**DG 33:2**

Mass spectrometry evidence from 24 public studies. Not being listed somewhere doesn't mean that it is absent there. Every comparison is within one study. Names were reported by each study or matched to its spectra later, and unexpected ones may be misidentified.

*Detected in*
- blood plasma (Homo sapiens): 5 studies
- Huh-7 Lok cells (Homo sapiens): 2 studies
- subcutaneous adipose tissue (Homo sapiens): 2 studies
- liver (Mus musculus): 2 studies
- skeletal muscle (Mus musculus): 2 studies
- eggs (Aedes albopictus): 1 study
- blood serum (Homo sapiens): 1 study
- Huh7 cells (Homo sapiens): 1 study
- GSC 8-11 cells (Homo sapiens): 1 study
- visceral adipose tissue (Homo sapiens): 1 study
- macrophages (Mus musculus): 1 study
- sciatic nerve (Mus musculus): 1 study
- epididymal adipose tissue (Mus musculus): 1 study
- cecum (Mus musculus): 1 study
- cecum (Mus musculus with Bacteroides thetaiotaomicron): 1 study
- inguinal adipose tissue (Mus musculus): 1 study
- perigonadal adipose tissue (Mus musculus): 1 study
- blood plasma (Rattus norvegicus): 1 study
- supraspinatus muscle (Rattus norvegicus): 1 study
- distal colon (Rattus norvegicus): 1 study
- colon (Rattus norvegicus): 1 study
- intestinal neoplasm (Rattus norvegicus): 1 study
- liver (Rattus norvegicus): 1 study

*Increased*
- human Huh-7 Lok hepatoma cells, grown in delipidated serum medium; TM6SF2 overexpression vs empty vector: 1.8-fold (n=3)